## CFAP68 (Cilia and flagella associated protein 68) in Sus scrofa

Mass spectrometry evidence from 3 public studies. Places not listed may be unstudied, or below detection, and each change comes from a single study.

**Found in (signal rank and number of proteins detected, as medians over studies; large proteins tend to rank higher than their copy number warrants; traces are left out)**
  heart; rank 280 of 2400 (1 study)
  skeletal muscle; rank 560 of 3000 (1 study)
  fermented sausage (Sus scrofa with Lactococcus lactis); rank 970 of 1900 (1 study)